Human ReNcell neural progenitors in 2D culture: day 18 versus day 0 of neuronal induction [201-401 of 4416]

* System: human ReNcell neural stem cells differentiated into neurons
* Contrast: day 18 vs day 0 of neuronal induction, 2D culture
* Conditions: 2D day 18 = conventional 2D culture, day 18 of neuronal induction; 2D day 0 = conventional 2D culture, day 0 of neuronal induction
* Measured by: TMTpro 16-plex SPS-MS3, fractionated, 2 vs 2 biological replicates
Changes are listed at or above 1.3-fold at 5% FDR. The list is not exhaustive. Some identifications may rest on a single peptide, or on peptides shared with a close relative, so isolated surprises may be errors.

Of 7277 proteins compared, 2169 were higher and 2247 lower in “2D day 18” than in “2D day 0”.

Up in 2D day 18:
* DDAH1 N(G),N(G)-dimethylarginine dimethylaminohydrolase 1 | 5.4-fold, 2/2 agree
* CTBS Di-N-acetylchitobiase | 5.4-fold, 2/2 agree
* RUFY3 Protein RUFY3 | 5.4-fold, 2/2 agree
* DPYSL4 Dihydropyrimidinase-related protein 4 | 5.4-fold, 2/2 agree
* ALDOB Fructose-bisphosphate aldolase B | 5.3-fold, 2/2 agree
* CRYAB Alpha-crystallin B chain | 5.3-fold, 2/2 agree
* TMEM65 Transmembrane protein 65 | 5.3-fold, 2/2 agree
* C4B Complement C4-B | 5.2-fold, 2/2 agree
* NEBL Nebulette | 5.2-fold, 2/2 agree
* SCG2 Secretogranin-2 | 5.2-fold, 2/2 agree
* FUCA1 Tissue alpha-L-fucosidase | 5.2-fold, 2/2 agree
* IKBKE Inhibitor of nuclear factor kappa-B kinase subunit epsilon | 5.2-fold, 2/2 agree
* CSAD Cysteine sulfinic acid decarboxylase | 5.1-fold, 2/2 agree
* PRCP Lysosomal Pro-X carboxypeptidase | 5.1-fold, 2/2 agree
* DHRS3 Short-chain dehydrogenase/reductase 3 | 5.1-fold, 2/2 agree
* CRYL1 Lambda-crystallin homolog | 5.1-fold, 2/2 agree
* CST3 Cystatin-C | 5.1-fold, 2/2 agree
* LBH Protein LBH | 5.1-fold, 2/2 agree
* RGMA Repulsive guidance molecule A | 5-fold, 2/2 agree
* ALDH4A1 Delta-1-pyrroline-5-carboxylate dehydrogenase, mitochondrial | 5-fold, 2/2 agree
* ATP2B2 Plasma membrane calcium-transporting ATPase 2 | 4.9-fold, 2/2 agree
* CROT Peroxisomal carnitine O-octanoyltransferase | 4.9-fold, 2/2 agree
* LHPP Phospholysine phosphohistidine inorganic pyrophosphate phosphatase | 4.9-fold, 2/2 agree
* FHL1 Four and a half LIM domains protein 1 | 4.9-fold, 2/2 agree
* CPE Carboxypeptidase E | 4.9-fold, 2/2 agree
* GATM Glycine amidinotransferase, mitochondrial | 4.9-fold, 2/2 agree
* TPP1 Tripeptidyl-peptidase 1 | 4.9-fold, 2/2 agree
* NMNAT3 Nicotinamide/nicotinic acid mononucleotide adenylyltransferase 3 | 4.9-fold, 2/2 agree
* TMT1B Thiol S-methyltransferase TMT1B | 4.8-fold, 2/2 agree
* VLDLR Very low-density lipoprotein receptor | 4.8-fold, 2/2 agree
* CCT6B T-complex protein 1 subunit zeta-2 | 4.8-fold, 2/2 agree
* TIMP4 Metalloproteinase inhibitor 4 | 4.8-fold, 2/2 agree
* CSPG5 Chondroitin sulfate proteoglycan 5 | 4.8-fold, 2/2 agree
* SUGCT Succinyl-CoA:glutarate CoA-transferase | 4.8-fold, 2/2 agree
* TANGO2 Transport and Golgi organization protein 2 homolog | 4.8-fold, 2/2 agree
* LRP1 Prolow-density lipoprotein receptor-related protein 1 | 4.7-fold, 2/2 agree
* NLGN3 Neuroligin-3 | 4.7-fold, 2/2 agree
* NAXD ATP-dependent (S)-NAD(P)H-hydrate dehydratase | 4.7-fold, 2/2 agree
* EFHD1 EF-hand domain-containing protein D1 | 4.7-fold, 2/2 agree
* IRAG1 Inositol 1,4,5-triphosphate receptor associated 1 | 4.7-fold, 2/2 agree
* PLSCR4 Phospholipid scramblase 4 | 4.7-fold, 2/2 agree
* TMT1A Thiol S-methyltransferase TMT1A | 4.7-fold, 2/2 agree
* CAMK2G Calcium/calmodulin-dependent protein kinase type II subunit gamma | 4.6-fold, 2/2 agree
* FHIT Bis(5'-adenosyl)-triphosphatase | 4.6-fold, 2/2 agree
* ANOS1 Anosmin-1 | 4.6-fold, 2/2 agree
* REEP6 Receptor expression-enhancing protein 6 | 4.6-fold, 2/2 agree
* CNRIP1 CB1 cannabinoid receptor-interacting protein 1 | 4.6-fold, 2/2 agree
* PXYLP1 2-phosphoxylose phosphatase 1 | 4.5-fold, 2/2 agree
* DIRAS2 GTP-binding protein Di-Ras2 | 4.5-fold, 2/2 agree
* SIAE Sialate O-acetylesterase | 4.5-fold, 2/2 agree
* SDSL Serine dehydratase-like | 4.5-fold, 2/2 agree
* PCDH7 Protocadherin-7 | 4.5-fold, 2/2 agree
* MAP1LC3A Microtubule-associated protein 1 light chain 3 alpha | 4.4-fold, 2/2 agree
* SRR Serine racemase | 4.4-fold, 2/2 agree
* MAP7 Ensconsin | 4.4-fold, 2/2 agree
* FBXO2 F-box only protein 2 | 4.4-fold, 2/2 agree
* PGM5 Phosphoglucomutase-like protein 5 | 4.4-fold, 2/2 agree
* MAP1LC3B Microtubule-associated protein 1 light chain 3 beta | 4.4-fold, 2/2 agree
* DTNA Dystrobrevin alpha | 4.4-fold, 2/2 agree
* FN3K Fructosamine-3-kinase | 4.4-fold, 2/2 agree
* ADCYAP1R1 Pituitary adenylate cyclase-activating polypeptide type I receptor | 4.3-fold, 2/2 agree
* CDS2 Phosphatidate cytidylyltransferase 2 | 4.3-fold, 2/2 agree
* GRID1 Glutamate receptor ionotropic, delta-1 | 4.3-fold, 2/2 agree
* AGPAT3 1-acyl-sn-glycerol-3-phosphate acyltransferase gamma | 4.3-fold, 2/2 agree
* SCGN Secretagogin | 4.3-fold, 2/2 agree
* SIRT2 NAD-dependent protein deacetylase sirtuin-2 | 4.3-fold, 2/2 agree
* CPNE5 Copine-5 | 4.3-fold, 2/2 agree
* MFGE8 Lactadherin | 4.2-fold, 2/2 agree
* IFIT2 Interferon-induced protein with tetratricopeptide repeats 2 | 4.2-fold, 2/2 agree
* THBS1 Thrombospondin-1 | 4.2-fold, 2/2 agree
* ARSA Arylsulfatase A | 4.2-fold, 2/2 agree
* GALK1 Galactokinase | 4.2-fold, 2/2 agree
* NTRK2 BDNF/NT-3 growth factors receptor | 4.2-fold, 2/2 agree
* GNG5 Guanine nucleotide-binding protein G(I)/G(S)/G(O) subunit gamma-5 | 4.2-fold, 2/2 agree
* NAGLU Alpha-N-acetylglucosaminidase | 4.2-fold, 2/2 agree
* SNTB1 Beta-1-syntrophin | 4.2-fold, 2/2 agree
* OCLN Occludin | 4.2-fold, 2/2 agree
* ATP1A2 Sodium/potassium-transporting ATPase subunit alpha-2 | 4.2-fold, 2/2 agree
* GDI1 Rab GDP dissociation inhibitor alpha | 4.2-fold, 2/2 agree
* TMOD2 Tropomodulin-2 | 4.1-fold, 2/2 agree
* SERPING1 Plasma protease C1 inhibitor | 4.1-fold, 2/2 agree
* KCTD21 BTB/POZ domain-containing protein KCTD21 | 4.1-fold, 2/2 agree
* MAN2B2 Epididymis-specific alpha-mannosidase | 4.1-fold, 2/2 agree
* AP3B2 AP-3 complex subunit beta-2 | 4.1-fold, 2/2 agree
* GALNT16 Polypeptide N-acetylgalactosaminyltransferase 16 | 4.1-fold, 2/2 agree
* VEPH1 Ventricular zone-expressed PH domain-containing protein homolog 1 | 4.1-fold, 2/2 agree
* ENDOD1 Endonuclease domain-containing 1 protein | 4.1-fold, 2/2 agree
* RAB6B Ras-related protein Rab-6B | 4-fold, 2/2 agree
* GALC Galactocerebrosidase | 4-fold, 2/2 agree
* ACBD7 Acyl-CoA-binding domain-containing protein 7 | 4-fold, 2/2 agree
* CERS1 Ceramide synthase 1 | 4-fold, 2/2 agree
* ACSF2 Medium-chain acyl-CoA ligase ACSF2, mitochondrial | 4-fold, 2/2 agree
* RHBDF1 Inactive rhomboid protein 1 | 4-fold, 2/2 agree
* PCSK1N ProSAAS | 3.9-fold, 2/2 agree
* DBT Lipoamide acyltransferase component of branched-chain alpha-keto acid dehydrogenase complex, mitochondrial | 3.9-fold, 2/2 agree
* NAGA Alpha-N-acetylgalactosaminidase | 3.9-fold, 2/2 agree
* FAM186B Protein FAM186B | 3.9-fold, 2/2 agree
* AGT Angiotensinogen | 3.9-fold, 2/2 agree
* PALM Paralemmin-1 | 3.9-fold, 2/2 agree
* BBS5 BBSome complex member BBS5 | 3.9-fold, 2/2 agree
* SLC6A9 Sodium- and chloride-dependent glycine transporter 1 | 3.8-fold, 2/2 agree

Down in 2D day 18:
* GPATCH4 G patch domain-containing protein 4 | 3.5-fold, 2/2 agree
* POLA1 DNA polymerase alpha catalytic subunit | 3.5-fold, 2/2 agree
* PRIM1 DNA primase small subunit | 3.5-fold, 2/2 agree
* CEMIP2 Cell surface hyaluronidase CEMIP2 | 3.5-fold, 2/2 agree
* CHAF1B Chromatin assembly factor 1 subunit B | 3.5-fold, 2/2 agree
* PON1 Serum paraoxonase/arylesterase 1 | 3.5-fold, 2/2 agree
* FANCD2 Fanconi anemia group D2 protein | 3.5-fold, 2/2 agree
* RFC2 Replication factor C subunit 2 | 3.5-fold, 2/2 agree
* ZNF217 Zinc finger protein 217 | 3.5-fold, 2/2 agree
* FGL2 Fibroleukin | 3.5-fold, 2/2 agree
* KPNA2 Importin subunit alpha-1 | 3.5-fold, 2/2 agree
* CMTM7 CKLF-like MARVEL transmembrane domain-containing protein 7 | 3.5-fold, 2/2 agree
* ERCC6L DNA excision repair protein ERCC-6-like | 3.5-fold, 2/2 agree
* NEFL Neurofilament light polypeptide | 3.5-fold, 2/2 agree
* RRP36 Ribosomal RNA processing protein 36 homolog | 3.4-fold, 2/2 agree
* FMNL3 Formin-like protein 3 | 3.4-fold, 2/2 agree
* CENPX Centromere protein X | 3.4-fold, 2/2 agree
* FEN1 Flap endonuclease 1 | 3.4-fold, 2/2 agree
* TOP2A DNA topoisomerase 2-alpha | 3.4-fold, 2/2 agree
* GINS3 DNA replication complex GINS protein PSF3 | 3.4-fold, 2/2 agree
* CIT Citron Rho-interacting kinase | 3.4-fold, 2/2 agree
* DNAJC9 DnaJ homolog subfamily C member 9 | 3.4-fold, 2/2 agree
* SMC4 Structural maintenance of chromosomes protein 4 | 3.4-fold, 2/2 agree
* CD109 CD109 antigen | 3.4-fold, 2/2 agree
* MALT1 Mucosa-associated lymphoid tissue lymphoma translocation protein 1 | 3.4-fold, 2/2 agree
* METTL17 Ribosome assembly protein METTL17, mitochondrial | 3.4-fold, 2/2 agree
* PINX1 PIN2/TERF1-interacting telomerase inhibitor 1 | 3.4-fold, 2/2 agree
* KIF23 Kinesin-like protein KIF23 | 3.4-fold, 2/2 agree
* BCCIP BRCA2 and CDKN1A-interacting protein | 3.3-fold, 2/2 agree
* PTPRC Receptor-type tyrosine-protein phosphatase C | 3.3-fold, 2/2 agree
* KIF15 Kinesin-like protein KIF15 | 3.3-fold, 2/2 agree
* GPAT3 Glycerol-3-phosphate acyltransferase 3 | 3.3-fold, 2/2 agree
* DHCR24 Delta(24)-sterol reductase | 3.3-fold, 2/2 agree
* LIMD2 LIM domain-containing protein 2 | 3.3-fold, 2/2 agree
* CENPU Centromere protein U | 3.3-fold, 2/2 agree
* LIG1 DNA ligase 1 | 3.3-fold, 2/2 agree
* KIF4A Chromosome-associated kinesin KIF4A | 3.3-fold, 2/2 agree
* DNMT1 DNA (cytosine-5)-methyltransferase 1 | 3.2-fold, 2/2 agree
* SLX9 Ribosome biogenesis protein SLX9 homolog | 3.2-fold, 2/2 agree
* DSCC1 Sister chromatid cohesion protein DCC1 | 3.2-fold, 2/2 agree
* POLR2F DNA-directed RNA polymerases I, II, and III subunit RPABC2 | 3.2-fold, 2/2 agree
* MKI67 Proliferation marker protein Ki-67 | 3.2-fold, 2/2 agree
* PAIP2 Polyadenylate-binding protein-interacting protein 2 | 3.2-fold, 2/2 agree
* RIF1 Telomere-associated protein RIF1 | 3.2-fold, 2/2 agree
* CMC2 COX assembly mitochondrial protein 2 homolog | 3.2-fold, 2/2 agree
* CHD1 Chromodomain-helicase-DNA-binding protein 1 | 3.2-fold, 2/2 agree
* GRB10 Growth factor receptor-bound protein 10 | 3.2-fold, 2/2 agree
* SINHCAF SIN3-HDAC complex-associated factor | 3.2-fold, 2/2 agree
* VRK2 Serine/threonine-protein kinase VRK2 | 3.2-fold, 2/2 agree
* TYMS Thymidylate synthase | 3.1-fold, 2/2 agree
* RRM2 Ribonucleoside-diphosphate reductase subunit M2 | 3.1-fold, 2/2 agree
* FBH1 F-box DNA helicase 1 | 3.1-fold, 2/2 agree
* EXOSC9 Exosome complex component RRP45 | 3.1-fold, 2/2 agree
* NEFM Neurofilament medium polypeptide | 3.1-fold, 2/2 agree
* BRPF1 Peregrin | 3.1-fold, 2/2 agree
* DNAH8 Dynein axonemal heavy chain 8 | 3.1-fold, 2/2 agree
* PARP2 Poly [ADP-ribose] polymerase 2 | 3.1-fold, 2/2 agree
* TES Testin | 3.1-fold, 2/2 agree
* NOL12 Nucleolar protein 12 | 3.1-fold, 2/2 agree
* ZRANB3 DNA annealing helicase and endonuclease ZRANB3 | 3.1-fold, 2/2 agree
* CNBP CCHC-type zinc finger nucleic acid binding protein | 3.1-fold, 2/2 agree
* NDC80 Kinetochore protein NDC80 homolog | 3.1-fold, 2/2 agree
* NUF2 Kinetochore protein Nuf2 | 3.1-fold, 2/2 agree
* NPM3 Nucleoplasmin-3 | 3.1-fold, 2/2 agree
* RGS14 Regulator of G-protein signaling 14 | 3.1-fold, 2/2 agree
* EXOSC3 Exosome complex component RRP40 | 3.1-fold, 2/2 agree
* ECE1 Endothelin-converting enzyme 1 | 3.1-fold, 2/2 agree
* MPHOSPH6 M-phase phosphoprotein 6 | 3-fold, 2/2 agree
* TNRC6A Trinucleotide repeat-containing gene 6A protein | 3-fold, 2/2 agree
* DIXDC1 Dixin | 3-fold, 2/2 agree
* KIF14 Kinesin-like protein KIF14 | 3-fold, 2/2 agree
* HOXB4 Homeobox protein Hox-B4 | 3-fold, 2/2 agree
* SAAL1 Protein SAAL1 | 3-fold, 2/2 agree
* POLD1 DNA polymerase delta catalytic subunit | 3-fold, 2/2 agree
* TOE1 Target of EGR1 protein 1 | 3-fold, 2/2 agree
* KLF16 Krueppel-like factor 16 | 3-fold, 2/2 agree
* UCK2 Uridine-cytidine kinase 2 | 3-fold, 2/2 agree
* MED7 Mediator of RNA polymerase II transcription subunit 7 | 3-fold, 2/2 agree
* EMG1 Ribosomal RNA small subunit methyltransferase NEP1 | 3-fold, 2/2 agree
* SMC2 Structural maintenance of chromosomes protein 2 | 3-fold, 2/2 agree
* ELOF1 Transcription elongation factor 1 homolog | 3-fold, 2/2 agree
* CDK1 Cyclin-dependent kinase 1 | 3-fold, 2/2 agree
* OR4K3 Olfactory receptor 4K3 | 3-fold, 2/2 agree
* TRIP13 Pachytene checkpoint protein 2 homolog | 2.9-fold, 2/2 agree
* RPL22L1 Ribosomal protein eL22-like | 2.9-fold, 2/2 agree
* NT5E 5'-nucleotidase | 2.9-fold, 2/2 agree
* PODXL Podocalyxin | 2.9-fold, 2/2 agree
* EXOSC7 Exosome complex component RRP42 | 2.9-fold, 2/2 agree
* CRIPT Cysteine-rich PDZ-binding protein | 2.9-fold, 2/2 agree
* MTREX Exosome RNA helicase MTR4 | 2.9-fold, 2/2 agree
* NIBAN2 Protein Niban 2 | 2.9-fold, 2/2 agree
* NOL7 U3 small nucleolar RNA-associated protein NOL7 | 2.9-fold, 2/2 agree
* NCAPG2 Condensin-2 complex subunit G2 | 2.9-fold, 2/2 agree
* AKIRIN2 Akirin-2 | 2.9-fold, 2/2 agree
* CKAP2 Cytoskeleton-associated protein 2 | 2.9-fold, 2/2 agree
* TFB2M Dimethyladenosine transferase 2, mitochondrial | 2.9-fold, 2/2 agree
* MLLT11 Protein AF1q | 2.9-fold, 2/2 agree
* POP7 Ribonuclease P protein subunit p20 | 2.9-fold, 2/2 agree
* RRM1 Ribonucleoside-diphosphate reductase large subunit | 2.9-fold, 2/2 agree
* UIMC1 BRCA1-A complex subunit RAP80 | 2.9-fold, 2/2 agree